# iqgap3, IQGAP3 protein, Danio rerio [A0A0F7EVQ6]

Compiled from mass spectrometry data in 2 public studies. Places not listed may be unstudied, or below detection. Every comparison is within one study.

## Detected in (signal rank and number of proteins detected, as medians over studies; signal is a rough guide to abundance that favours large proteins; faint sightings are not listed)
- PAC2 cells	rank 2800 of 6400 (1 study)
- larval trunk	rank 4200 of 6800 (1 study)

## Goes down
- zebrafish PAC2 embryonic cell line cultured cells; day 14 (stationary phase) vs day 8 (exponential phase): 2.1-fold (n=4)
- zebrafish PAC2 embryonic cell line cultured cells; day 28 (late stationary phase) vs day 4 (early exponential phase): 3-fold (n=3)
- zebrafish PAC2 embryonic cell line cultured cells; day 18 (early stationary phase) vs day 7 (mid-exponential phase): 3.4-fold (n=3)